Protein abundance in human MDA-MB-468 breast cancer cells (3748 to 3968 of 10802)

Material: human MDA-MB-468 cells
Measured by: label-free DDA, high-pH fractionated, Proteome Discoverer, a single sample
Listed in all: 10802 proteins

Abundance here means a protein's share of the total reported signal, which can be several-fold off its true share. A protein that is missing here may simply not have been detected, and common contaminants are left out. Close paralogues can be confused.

{"Gene": "ACOX3", "Protein id": "O15254", "Name": "Peroxisomal acyl-coenzyme A oxidase 3", "Share (ppm)": 31}
{"Gene": "GTF2E1", "Protein id": "P29083", "Name": "General transcription factor IIE subunit 1", "Share (ppm)": 31}
{"Gene": "RIOX1", "Protein id": "Q9H6W3", "Name": "Ribosomal oxygenase 1", "Share (ppm)": 31}
{"Gene": "ETV6", "Protein id": "P41212", "Name": "Transcription factor ETV6", "Share (ppm)": 31}
{"Gene": "HLA-C", "Protein id": "P10321", "Name": "HLA class I histocompatibility antigen, C alpha chain", "Share (ppm)": 31}
{"Gene": "RABGEF1", "Protein id": "Q9UJ41", "Name": "Rab5 GDP/GTP exchange factor", "Share (ppm)": 31}
{"Gene": "TMOD1", "Protein id": "P28289", "Name": "Tropomodulin-1", "Share (ppm)": 31}
{"Gene": "ORC5", "Protein id": "O43913", "Name": "Origin recognition complex subunit 5", "Share (ppm)": 31}
{"Gene": "RALB", "Protein id": "P11234", "Name": "Ras-related protein Ral-B", "Share (ppm)": 31}
{"Gene": "RPL37", "Protein id": "P61927", "Name": "Large ribosomal subunit protein eL37", "Share (ppm)": 31}
{"Gene": "MTO1", "Protein id": "Q9Y2Z2", "Name": "5-taurinomethyluridine-[tRNA] synthase subunit MTO1, mitochondrial", "Share (ppm)": 31}
{"Gene": "PHF2", "Protein id": "O75151", "Name": "Lysine-specific demethylase PHF2", "Share (ppm)": 31}
{"Gene": "MRPS16", "Protein id": "Q9Y3D3", "Name": "Small ribosomal subunit protein bS16m", "Share (ppm)": 31}
{"Gene": "PHKA1", "Protein id": "P46020", "Name": "Phosphorylase b kinase regulatory subunit alpha, skeletal muscle isoform", "Share (ppm)": 31}
{"Gene": "PRKAR2B", "Protein id": "P31323", "Name": "cAMP-dependent protein kinase type II-beta regulatory subunit", "Share (ppm)": 31}
{"Gene": "TANK", "Protein id": "Q92844", "Name": "TRAF family member-associated NF-kappa-B activator", "Share (ppm)": 31}
{"Gene": "NOM1", "Protein id": "Q5C9Z4", "Name": "Nucleolar MIF4G domain-containing protein 1", "Share (ppm)": 31}
{"Gene": "TCF25", "Protein id": "Q9BQ70", "Name": "Ribosome quality control complex subunit TCF25", "Share (ppm)": 31}
{"Gene": "HDDC2", "Protein id": "Q7Z4H3", "Name": "5'-deoxynucleotidase HDDC2", "Share (ppm)": 31}
{"Gene": "YTHDF2", "Protein id": "Q9Y5A9", "Name": "YTH domain-containing family protein 2", "Share (ppm)": 31}
{"Gene": "COQ8A", "Protein id": "Q8NI60", "Name": "Atypical kinase COQ8A, mitochondrial", "Share (ppm)": 31}
{"Gene": "INCENP", "Protein id": "Q9NQS7", "Name": "Inner centromere protein", "Share (ppm)": 31}
{"Gene": "SNIP1", "Protein id": "Q8TAD8", "Name": "Smad nuclear-interacting protein 1", "Share (ppm)": 31}
{"Gene": "XPO4", "Protein id": "Q9C0E2", "Name": "Exportin-4", "Share (ppm)": 31}
{"Gene": "WDR7", "Protein id": "Q9Y4E6", "Name": "WD repeat-containing protein 7", "Share (ppm)": 31}
{"Gene": "ARL6IP1", "Protein id": "Q15041", "Name": "ADP-ribosylation factor-like protein 6-interacting protein 1", "Share (ppm)": 31}
{"Gene": "SCAF1", "Protein id": "Q9H7N4", "Name": "Splicing factor, arginine/serine-rich 19", "Share (ppm)": 31}
{"Gene": "JMJD1C", "Protein id": "Q15652", "Name": "Probable JmjC domain-containing histone demethylation protein 2C", "Share (ppm)": 31}
{"Gene": "CD81", "Protein id": "P60033", "Name": "CD81 antigen", "Share (ppm)": 31}
{"Gene": "KIF20B", "Protein id": "Q96Q89", "Name": "Kinesin-like protein KIF20B", "Share (ppm)": 31}
{"Gene": "KDM3A", "Protein id": "Q9Y4C1", "Name": "Lysine-specific demethylase 3A", "Share (ppm)": 31}
{"Gene": "YIPF6", "Protein id": "Q96EC8", "Name": "Protein YIPF6", "Share (ppm)": 31}
{"Gene": "SPAG5", "Protein id": "Q96R06", "Name": "Sperm-associated antigen 5", "Share (ppm)": 31}
{"Gene": "DHPS", "Protein id": "P49366", "Name": "Deoxyhypusine synthase", "Share (ppm)": 31}
{"Gene": "CHD2", "Protein id": "O14647", "Name": "Chromodomain-helicase-DNA-binding protein 2", "Share (ppm)": 31}
{"Gene": "CALCOCO2", "Protein id": "Q13137", "Name": "Calcium-binding and coiled-coil domain-containing protein 2", "Share (ppm)": 31}
{"Gene": "WDR91", "Protein id": "A4D1P6", "Name": "WD repeat-containing protein 91", "Share (ppm)": 31}
{"Gene": "MFF", "Protein id": "Q9GZY8", "Name": "Mitochondrial fission factor", "Share (ppm)": 31}
{"Gene": "METTL1", "Protein id": "Q9UBP6", "Name": "tRNA (guanine-N(7)-)-methyltransferase", "Share (ppm)": 31}
{"Gene": "DCAF10", "Protein id": "Q5QP82", "Name": "DDB1- and CUL4-associated factor 10", "Share (ppm)": 31}
{"Gene": "ARID4B", "Protein id": "Q4LE39", "Name": "AT-rich interactive domain-containing protein 4B", "Share (ppm)": 31}
{"Gene": "CIT", "Protein id": "O14578", "Name": "Citron Rho-interacting kinase", "Share (ppm)": 30}
{"Gene": "KDSR", "Protein id": "Q06136", "Name": "3-ketodihydrosphingosine reductase", "Share (ppm)": 30}
{"Gene": "RB1CC1", "Protein id": "Q8TDY2", "Name": "RB1-inducible coiled-coil protein 1", "Share (ppm)": 30}
{"Gene": "CASP4", "Protein id": "P49662", "Name": "Caspase-4", "Share (ppm)": 30}
{"Gene": "GSK3A", "Protein id": "P49840", "Name": "Glycogen synthase kinase-3 alpha", "Share (ppm)": 30}
{"Gene": "SNX8", "Protein id": "Q9Y5X2", "Name": "Sorting nexin-8", "Share (ppm)": 30}
{"Gene": "SQLE", "Protein id": "Q14534", "Name": "Squalene monooxygenase", "Share (ppm)": 30}
{"Gene": "CPA4", "Protein id": "Q9UI42", "Name": "Carboxypeptidase A4", "Share (ppm)": 30}
{"Gene": "ORC1", "Protein id": "Q13415", "Name": "Origin recognition complex subunit 1", "Share (ppm)": 30}
{"Gene": "TNFAIP8", "Protein id": "O95379", "Name": "Tumor necrosis factor alpha-induced protein 8", "Share (ppm)": 30}
{"Gene": "TIMM9", "Protein id": "Q9Y5J7", "Name": "Mitochondrial import inner membrane translocase subunit Tim9", "Share (ppm)": 30}
{"Gene": "NOP16", "Protein id": "Q9Y3C1", "Name": "Nucleolar protein 16", "Share (ppm)": 30}
{"Gene": "DOCK5", "Protein id": "Q9H7D0", "Name": "Dedicator of cytokinesis protein 5", "Share (ppm)": 30}
{"Gene": "PPP2R5E", "Protein id": "Q16537", "Name": "Serine/threonine-protein phosphatase 2A 56 kDa regulatory subunit epsilon isoform", "Share (ppm)": 30}
{"Gene": "CDK5RAP2", "Protein id": "Q96SN8", "Name": "CDK5 regulatory subunit-associated protein 2", "Share (ppm)": 30}
{"Gene": "CCS", "Protein id": "O14618", "Name": "Copper chaperone for superoxide dismutase", "Share (ppm)": 30}
{"Gene": "TMCO1", "Protein id": "Q9UM00", "Name": "Calcium load-activated calcium channel", "Share (ppm)": 30}
{"Gene": "SYPL1", "Protein id": "Q16563", "Name": "Synaptophysin-like protein 1", "Share (ppm)": 30}
{"Gene": "TOR1A", "Protein id": "O14656", "Name": "Torsin-1A", "Share (ppm)": 30}
{"Gene": "ZC3HAV1L", "Protein id": "Q96H79", "Name": "Zinc finger CCCH-type antiviral protein 1-like", "Share (ppm)": 30}
{"Gene": "PEX14", "Protein id": "O75381", "Name": "Peroxisomal membrane protein PEX14", "Share (ppm)": 30}
{"Gene": "TBC1D5", "Protein id": "Q92609", "Name": "TBC1 domain family member 5", "Share (ppm)": 30}
{"Gene": "AP5Z1", "Protein id": "O43299", "Name": "AP-5 complex subunit zeta-1", "Share (ppm)": 30}
{"Gene": "SNTB2", "Protein id": "Q13425", "Name": "Beta-2-syntrophin", "Share (ppm)": 30}
{"Gene": "CNOT9", "Protein id": "Q92600", "Name": "CCR4-NOT transcription complex subunit 9", "Share (ppm)": 30}
{"Gene": "SRPK2", "Protein id": "P78362", "Name": "SRSF protein kinase 2", "Share (ppm)": 30}
{"Gene": "CDK13", "Protein id": "Q14004", "Name": "Cyclin-dependent kinase 13", "Share (ppm)": 30}
{"Gene": "COL12A1", "Protein id": "Q99715", "Name": "Collagen alpha-1(XII) chain", "Share (ppm)": 30}
{"Gene": "MT-ATP8", "Protein id": "P03928", "Name": "ATP synthase F(0) complex subunit 8", "Share (ppm)": 30}
{"Gene": "NT5DC3", "Protein id": "Q86UY8", "Name": "5'-nucleotidase domain-containing protein 3", "Share (ppm)": 30}
{"Gene": "EXOSC1", "Protein id": "Q9Y3B2", "Name": "Exosome complex component CSL4", "Share (ppm)": 30}
{"Gene": "AUP1", "Protein id": "Q9Y679", "Name": "Lipid droplet-regulating VLDL assembly factor AUP1", "Share (ppm)": 30}
{"Gene": "FECH", "Protein id": "P22830", "Name": "Ferrochelatase, mitochondrial", "Share (ppm)": 30}
{"Gene": "KGD4", "Protein id": "P82909", "Name": "Alpha-ketoglutarate dehydrogenase component 4", "Share (ppm)": 30}
{"Gene": "TLE5", "Protein id": "Q08117", "Name": "TLE family member 5", "Share (ppm)": 30}
{"Gene": "DCUN1D1", "Protein id": "Q96GG9", "Name": "DCN1-like protein 1", "Share (ppm)": 30}
{"Gene": "DNAJC5", "Protein id": "Q9H3Z4", "Name": "DnaJ homolog subfamily C member 5", "Share (ppm)": 30}
{"Gene": "SENP3", "Protein id": "Q9H4L4", "Name": "Sentrin-specific protease 3", "Share (ppm)": 30}
{"Gene": "VPS36", "Protein id": "Q86VN1", "Name": "Vacuolar protein-sorting-associated protein 36", "Share (ppm)": 30}
{"Gene": "PLEKHF1", "Protein id": "Q96S99", "Name": "Pleckstrin homology domain-containing family F member 1", "Share (ppm)": 30}
{"Gene": "EIF4ENIF1", "Protein id": "Q9NRA8", "Name": "Eukaryotic translation initiation factor 4E transporter", "Share (ppm)": 30}
{"Gene": "MICU1", "Protein id": "Q9BPX6", "Name": "Calcium uptake protein 1, mitochondrial", "Share (ppm)": 30}
{"Gene": "PDSS2", "Protein id": "Q86YH6", "Name": "All trans-polyprenyl-diphosphate synthase PDSS2", "Share (ppm)": 30}
{"Gene": "PRKACB", "Protein id": "P22694", "Name": "cAMP-dependent protein kinase catalytic subunit beta", "Share (ppm)": 30}
{"Gene": "NMRAL1", "Protein id": "Q9HBL8", "Name": "NmrA-like family domain-containing protein 1", "Share (ppm)": 30}
{"Gene": "TUBB3", "Protein id": "Q13509", "Name": "Tubulin beta-3 chain", "Share (ppm)": 30}
{"Gene": "UBN2", "Protein id": "Q6ZU65", "Name": "Ubinuclein-2", "Share (ppm)": 30}
{"Gene": "CTDP1", "Protein id": "Q9Y5B0", "Name": "RNA polymerase II subunit A C-terminal domain phosphatase", "Share (ppm)": 30}
{"Gene": "FCHO2", "Protein id": "Q0JRZ9", "Name": "F-BAR domain only protein 2", "Share (ppm)": 30}
{"Gene": "SMARCD1", "Protein id": "Q96GM5", "Name": "SWI/SNF-related matrix-associated actin-dependent regulator of chromatin subfamily D member 1", "Share (ppm)": 30}
{"Gene": "DAPK3", "Protein id": "O43293", "Name": "Death-associated protein kinase 3", "Share (ppm)": 30}
{"Gene": "ARHGEF17", "Protein id": "Q96PE2", "Name": "Rho guanine nucleotide exchange factor 17", "Share (ppm)": 30}
{"Gene": "KATNB1", "Protein id": "Q9BVA0", "Name": "Katanin p80 WD40 repeat-containing subunit B1", "Share (ppm)": 30}
{"Gene": "LMCD1", "Protein id": "Q9NZU5", "Name": "LIM and cysteine-rich domains protein 1", "Share (ppm)": 30}
{"Gene": "NDUFB1", "Protein id": "O75438", "Name": "NADH dehydrogenase [ubiquinone] 1 beta subcomplex subunit 1", "Share (ppm)": 30}
{"Gene": "ARHGEF18", "Protein id": "Q6ZSZ5", "Name": "Rho guanine nucleotide exchange factor 18", "Share (ppm)": 30}
{"Gene": "MTBP", "Protein id": "Q96DY7", "Name": "Mdm2-binding protein", "Share (ppm)": 30}
{"Gene": "TRPM4", "Protein id": "Q8TD43", "Name": "Transient receptor potential cation channel subfamily M member 4", "Share (ppm)": 30}
{"Gene": "IBTK", "Protein id": "Q9P2D0", "Name": "Inhibitor of Bruton tyrosine kinase", "Share (ppm)": 29}
{"Gene": "SETD2", "Protein id": "Q9BYW2", "Name": "Histone-lysine N-methyltransferase SETD2", "Share (ppm)": 29}
{"Gene": "LNPK", "Protein id": "Q9C0E8", "Name": "Endoplasmic reticulum junction formation protein lunapark", "Share (ppm)": 29}
{"Gene": "BCAS3", "Protein id": "Q9H6U6", "Name": "BCAS3 microtubule associated cell migration factor", "Share (ppm)": 29}
{"Gene": "FRMD8", "Protein id": "Q9BZ67", "Name": "FERM domain-containing protein 8", "Share (ppm)": 29}
{"Gene": "IFIT5", "Protein id": "Q13325", "Name": "Interferon-induced protein with tetratricopeptide repeats 5", "Share (ppm)": 29}
{"Gene": "PPIP5K2", "Protein id": "O43314", "Name": "Inositol hexakisphosphate and diphosphoinositol-pentakisphosphate kinase 2", "Share (ppm)": 29}
{"Gene": "ERGIC3", "Protein id": "Q9Y282", "Name": "Endoplasmic reticulum-Golgi intermediate compartment protein 3", "Share (ppm)": 29}
{"Gene": "EIF4E2", "Protein id": "O60573", "Name": "Eukaryotic translation initiation factor 4E type 2", "Share (ppm)": 29}
{"Gene": "ANO10", "Protein id": "Q9NW15", "Name": "Anoctamin-10", "Share (ppm)": 29}
{"Gene": "TXN2", "Protein id": "Q99757", "Name": "Thioredoxin, mitochondrial", "Share (ppm)": 29}
{"Gene": "KLC3", "Protein id": "Q6P597", "Name": "Kinesin light chain 3", "Share (ppm)": 29}
{"Gene": "SHC1", "Protein id": "P29353", "Name": "SHC-transforming protein 1", "Share (ppm)": 29}
{"Gene": "MAN1B1", "Protein id": "Q9UKM7", "Name": "Endoplasmic reticulum mannosyl-oligosaccharide 1,2-alpha-mannosidase", "Share (ppm)": 29}
{"Gene": "COA3", "Protein id": "Q9Y2R0", "Name": "Cytochrome c oxidase assembly factor 3 homolog, mitochondrial", "Share (ppm)": 29}
{"Gene": "LRP1", "Protein id": "Q07954", "Name": "Prolow-density lipoprotein receptor-related protein 1", "Share (ppm)": 29}
{"Gene": "INTS6", "Protein id": "Q9UL03", "Name": "Integrator complex subunit 6", "Share (ppm)": 29}
{"Gene": "MTMR12", "Protein id": "Q9C0I1", "Name": "Myotubularin-related protein 12", "Share (ppm)": 29}
{"Gene": "CFAP298", "Protein id": "P57076", "Name": "Cilia- and flagella-associated protein 298", "Share (ppm)": 29}
{"Gene": "CDK12", "Protein id": "Q9NYV4", "Name": "Cyclin-dependent kinase 12", "Share (ppm)": 29}
{"Gene": "EXPH5", "Protein id": "Q8NEV8", "Name": "Exophilin-5", "Share (ppm)": 29}
{"Gene": "CD2BP2", "Protein id": "O95400", "Name": "CD2 antigen cytoplasmic tail-binding protein 2", "Share (ppm)": 29}
{"Gene": "SEC62", "Protein id": "Q99442", "Name": "Translocation protein SEC62", "Share (ppm)": 29}
{"Gene": "GGCX", "Protein id": "P38435", "Name": "Vitamin K-dependent gamma-carboxylase", "Share (ppm)": 29}
{"Gene": "UBXN4", "Protein id": "Q92575", "Name": "UBX domain-containing protein 4", "Share (ppm)": 29}
{"Gene": "REEP4", "Protein id": "Q9H6H4", "Name": "Receptor expression-enhancing protein 4", "Share (ppm)": 29}
{"Gene": "SORBS3", "Protein id": "O60504", "Name": "Vinexin", "Share (ppm)": 29}
{"Gene": "SYNJ2BP", "Protein id": "P57105", "Name": "Synaptojanin-2-binding protein", "Share (ppm)": 29}
{"Gene": "ATF7IP", "Protein id": "Q6VMQ6", "Name": "Activating transcription factor 7-interacting protein 1", "Share (ppm)": 29}
{"Gene": "PKN1", "Protein id": "Q16512", "Name": "Serine/threonine-protein kinase N1", "Share (ppm)": 29}
{"Gene": "EDEM3", "Protein id": "Q9BZQ6", "Name": "ER degradation-enhancing alpha-mannosidase-like protein 3", "Share (ppm)": 29}
{"Gene": "PYCARD", "Protein id": "Q9ULZ3", "Name": "Apoptosis-associated speck-like protein containing a CARD", "Share (ppm)": 29}
{"Gene": "ASCC1", "Protein id": "Q8N9N2", "Name": "Activating signal cointegrator 1 complex subunit 1", "Share (ppm)": 29}
{"Gene": "MTERF3", "Protein id": "Q96E29", "Name": "Transcription termination factor 3, mitochondrial", "Share (ppm)": 29}
{"Gene": "CEP55", "Protein id": "Q53EZ4", "Name": "Centrosomal protein of 55 kDa", "Share (ppm)": 29}
{"Gene": "MRPL32", "Protein id": "Q9BYC8", "Name": "Large ribosomal subunit protein bL32m", "Share (ppm)": 29}
{"Gene": "ATP11B", "Protein id": "Q9Y2G3", "Name": "Phospholipid-transporting ATPase IF", "Share (ppm)": 29}
{"Gene": "PARP10", "Protein id": "Q53GL7", "Name": "Protein mono-ADP-ribosyltransferase PARP10", "Share (ppm)": 29}
{"Gene": "SURF6", "Protein id": "O75683", "Name": "Surfeit locus protein 6", "Share (ppm)": 29}
{"Gene": "NEDD4L", "Protein id": "Q96PU5", "Name": "E3 ubiquitin-protein ligase NEDD4-like", "Share (ppm)": 29}
{"Gene": "PPP1R21", "Protein id": "Q6ZMI0", "Name": "Protein phosphatase 1 regulatory subunit 21", "Share (ppm)": 29}
{"Gene": "BCR", "Protein id": "P11274", "Name": "Breakpoint cluster region protein", "Share (ppm)": 29}
{"Gene": "DCP1A", "Protein id": "Q9NPI6", "Name": "mRNA-decapping enzyme 1A", "Share (ppm)": 29}
{"Gene": "ATE1", "Protein id": "O95260", "Name": "Arginyl-tRNA--protein transferase 1", "Share (ppm)": 29}
{"Gene": "VPS33B", "Protein id": "Q9H267", "Name": "Vacuolar protein sorting-associated protein 33B", "Share (ppm)": 29}
{"Gene": "PDCD2L", "Protein id": "Q9BRP1", "Name": "Programmed cell death protein 2-like", "Share (ppm)": 29}
{"Gene": "GNL3L", "Protein id": "Q9NVN8", "Name": "Guanine nucleotide-binding protein-like 3-like protein", "Share (ppm)": 29}
{"Gene": "GOLGA1", "Protein id": "Q92805", "Name": "Golgin subfamily A member 1", "Share (ppm)": 29}
{"Gene": "MFN2", "Protein id": "O95140", "Name": "Mitofusin-2", "Share (ppm)": 29}
{"Gene": "PTGR2", "Protein id": "Q8N8N7", "Name": "Prostaglandin reductase 2", "Share (ppm)": 29}
{"Gene": "CCDC186", "Protein id": "Q7Z3E2", "Name": "Coiled-coil domain-containing protein 186", "Share (ppm)": 29}
{"Gene": "MRPS11", "Protein id": "P82912", "Name": "Small ribosomal subunit protein uS11m", "Share (ppm)": 29}
{"Gene": "ISOC2", "Protein id": "Q96AB3", "Name": "Isochorismatase domain-containing protein 2", "Share (ppm)": 29}
{"Gene": "MRPL18", "Protein id": "Q9H0U6", "Name": "Large ribosomal subunit protein uL18m", "Share (ppm)": 29}
{"Gene": "POGLUT2", "Protein id": "Q6UW63", "Name": "Protein O-glucosyltransferase 2", "Share (ppm)": 29}
{"Gene": "ACTBL2", "Protein id": "Q562R1", "Name": "Beta-actin-like protein 2", "Share (ppm)": 29}
{"Gene": "SMG7", "Protein id": "Q92540", "Name": "Nonsense-mediated mRNA decay factor SMG7", "Share (ppm)": 29}
{"Gene": "BUB1", "Protein id": "O43683", "Name": "Mitotic checkpoint serine/threonine-protein kinase BUB1", "Share (ppm)": 29}
{"Gene": "NAA30", "Protein id": "Q147X3", "Name": "N-alpha-acetyltransferase 30", "Share (ppm)": 29}
{"Gene": "ELP4", "Protein id": "Q96EB1", "Name": "Elongator complex protein 4", "Share (ppm)": 29}
{"Gene": "ATPAF1", "Protein id": "Q5TC12", "Name": "ATP synthase mitochondrial F1 complex assembly factor 1", "Share (ppm)": 29}
{"Gene": "ANAPC5", "Protein id": "Q9UJX4", "Name": "Anaphase-promoting complex subunit 5", "Share (ppm)": 29}
{"Gene": "RAF1", "Protein id": "P04049", "Name": "RAF proto-oncogene serine/threonine-protein kinase", "Share (ppm)": 29}
{"Gene": "LMF2", "Protein id": "Q9BU23", "Name": "Lipase maturation factor 2", "Share (ppm)": 29}
{"Gene": "SMTN", "Protein id": "P53814", "Name": "Smoothelin", "Share (ppm)": 29}
{"Gene": "UIMC1", "Protein id": "Q96RL1", "Name": "BRCA1-A complex subunit RAP80", "Share (ppm)": 29}
{"Gene": "NDUFA2", "Protein id": "O43678", "Name": "NADH dehydrogenase [ubiquinone] 1 alpha subcomplex subunit 2", "Share (ppm)": 29}
{"Gene": "KCTD14", "Protein id": "Q9BQ13", "Name": "BTB/POZ domain-containing protein KCTD14", "Share (ppm)": 29}
{"Gene": "TSPAN13", "Protein id": "O95857", "Name": "Tetraspanin-13", "Share (ppm)": 29}
{"Gene": "ALMS1", "Protein id": "Q8TCU4", "Name": "Centrosome-associated protein ALMS1", "Share (ppm)": 29}
{"Gene": "DUS3L", "Protein id": "Q96G46", "Name": "tRNA-dihydrouridine(47) synthase [NAD(P)(+)]-like", "Share (ppm)": 29}
{"Gene": "RNF31", "Protein id": "Q96EP0", "Name": "E3 ubiquitin-protein ligase RNF31", "Share (ppm)": 29}
{"Gene": "TOR3A", "Protein id": "Q9H497", "Name": "Torsin-3A", "Share (ppm)": 29}
{"Gene": "TTC19", "Protein id": "Q6DKK2", "Name": "Tetratricopeptide repeat protein 19, mitochondrial", "Share (ppm)": 29}
{"Gene": "PIEZO1", "Protein id": "Q92508", "Name": "Piezo-type mechanosensitive ion channel component 1", "Share (ppm)": 29}
{"Gene": "NDUFS4", "Protein id": "O43181", "Name": "NADH dehydrogenase [ubiquinone] iron-sulfur protein 4, mitochondrial", "Share (ppm)": 29}
{"Gene": "GUSB", "Protein id": "P08236", "Name": "Beta-glucuronidase", "Share (ppm)": 28}
{"Gene": "CMC2", "Protein id": "Q9NRP2", "Name": "COX assembly mitochondrial protein 2 homolog", "Share (ppm)": 28}
{"Gene": "DERL1", "Protein id": "Q9BUN8", "Name": "Derlin-1", "Share (ppm)": 28}
{"Gene": "DPYSL3", "Protein id": "Q14195", "Name": "Dihydropyrimidinase-related protein 3", "Share (ppm)": 28}
{"Gene": "UNG", "Protein id": "P13051", "Name": "Uracil-DNA glycosylase", "Share (ppm)": 28}
{"Gene": "SPIN1", "Protein id": "Q9Y657", "Name": "Spindlin-1", "Share (ppm)": 28}
{"Gene": "TRAPPC12", "Protein id": "Q8WVT3", "Name": "Trafficking protein particle complex subunit 12", "Share (ppm)": 28}
{"Gene": "EHBP1", "Protein id": "Q8NDI1", "Name": "EH domain-binding protein 1", "Share (ppm)": 28}
{"Gene": "CIZ1", "Protein id": "Q9ULV3", "Name": "Cip1-interacting zinc finger protein", "Share (ppm)": 28}
{"Gene": "SMARCAD1", "Protein id": "Q9H4L7", "Name": "SWI/SNF-related matrix-associated actin-dependent regulator of chromatin subfamily A containing DEAD/H box 1", "Share (ppm)": 28}
{"Gene": "GOSR1", "Protein id": "O95249", "Name": "Golgi SNAP receptor complex member 1", "Share (ppm)": 28}
{"Gene": "DDR1", "Protein id": "Q08345", "Name": "Epithelial discoidin domain-containing receptor 1", "Share (ppm)": 28}
{"Gene": "PEX3", "Protein id": "P56589", "Name": "Peroxisomal biogenesis factor 3", "Share (ppm)": 28}
{"Gene": "GRB7", "Protein id": "Q14451", "Name": "Growth factor receptor-bound protein 7", "Share (ppm)": 28}
{"Gene": "TBC1D10B", "Protein id": "Q4KMP7", "Name": "TBC1 domain family member 10B", "Share (ppm)": 28}
{"Gene": "ZNF629", "Protein id": "Q9UEG4", "Name": "Zinc finger protein 629", "Share (ppm)": 28}
{"Gene": "SCARB1", "Protein id": "Q8WTV0", "Name": "Scavenger receptor class B member 1", "Share (ppm)": 28}
{"Gene": "SF3B5", "Protein id": "Q9BWJ5", "Name": "Splicing factor 3B subunit 5", "Share (ppm)": 28}
{"Gene": "DAGLB", "Protein id": "Q8NCG7", "Name": "Diacylglycerol lipase-beta", "Share (ppm)": 28}
{"Gene": "ZBTB9", "Protein id": "Q96C00", "Name": "Zinc finger and BTB domain-containing protein 9", "Share (ppm)": 28}
{"Gene": "MAZ", "Protein id": "P56270", "Name": "Myc-associated zinc finger protein", "Share (ppm)": 28}
{"Gene": "NME3", "Protein id": "Q13232", "Name": "Nucleoside diphosphate kinase 3", "Share (ppm)": 28}
{"Gene": "RBFOX2", "Protein id": "O43251", "Name": "RNA binding protein fox-1 homolog 2", "Share (ppm)": 28}
{"Gene": "ADGRE5", "Protein id": "P48960", "Name": "Adhesion G protein-coupled receptor E5", "Share (ppm)": 28}
{"Gene": "PRC1", "Protein id": "O43663", "Name": "Protein regulator of cytokinesis 1", "Share (ppm)": 28}
{"Gene": "PXDN", "Protein id": "Q92626", "Name": "Peroxidasin homolog", "Share (ppm)": 28}
{"Gene": "EGLN1", "Protein id": "Q9GZT9", "Name": "Egl nine homolog 1", "Share (ppm)": 28}
{"Gene": "GHDC", "Protein id": "Q8N2G8", "Name": "GH3 domain-containing protein", "Share (ppm)": 28}
{"Gene": "CPSF4", "Protein id": "O95639", "Name": "Cleavage and polyadenylation specificity factor subunit 4", "Share (ppm)": 28}
{"Gene": "CREBBP", "Protein id": "Q92793", "Name": "CREB-binding protein", "Share (ppm)": 28}
{"Gene": "ADD3", "Protein id": "Q9UEY8", "Name": "Gamma-adducin", "Share (ppm)": 28}
{"Gene": "LRRC8A", "Protein id": "Q8IWT6", "Name": "Volume-regulated anion channel subunit LRRC8A", "Share (ppm)": 28}
{"Gene": "CNNM4", "Protein id": "Q6P4Q7", "Name": "Metal transporter CNNM4", "Share (ppm)": 28}
{"Gene": "PRUNE1", "Protein id": "Q86TP1", "Name": "Exopolyphosphatase PRUNE1", "Share (ppm)": 28}
{"Gene": "SSU72", "Protein id": "Q9NP77", "Name": "RNA polymerase II subunit A C-terminal domain phosphatase SSU72", "Share (ppm)": 28}
{"Gene": "RAB31", "Protein id": "Q13636", "Name": "Ras-related protein Rab-31", "Share (ppm)": 28}
{"Gene": "LSM12", "Protein id": "Q3MHD2", "Name": "Protein LSM12", "Share (ppm)": 28}
{"Gene": "GABARAPL2", "Protein id": "P60520", "Name": "Gamma-aminobutyric acid receptor-associated protein-like 2", "Share (ppm)": 28}
{"Gene": "TSPAN6", "Protein id": "O43657", "Name": "Tetraspanin-6", "Share (ppm)": 28}
{"Gene": "GNA11", "Protein id": "P29992", "Name": "Guanine nucleotide-binding protein subunit alpha-11", "Share (ppm)": 28}
{"Gene": "CTSZ", "Protein id": "Q9UBR2", "Name": "Cathepsin Z", "Share (ppm)": 28}
{"Gene": "VPS18", "Protein id": "Q9P253", "Name": "Vacuolar protein sorting-associated protein 18 homolog", "Share (ppm)": 28}
{"Gene": "HAUS6", "Protein id": "Q7Z4H7", "Name": "HAUS augmin-like complex subunit 6", "Share (ppm)": 28}
{"Gene": "C2CD2", "Protein id": "Q9Y426", "Name": "C2 domain-containing protein 2", "Share (ppm)": 28}
{"Gene": "PROS1", "Protein id": "P07225", "Name": "Vitamin K-dependent protein S", "Share (ppm)": 28}
{"Gene": "DHX35", "Protein id": "Q9H5Z1", "Name": "Probable ATP-dependent RNA helicase DHX35", "Share (ppm)": 28}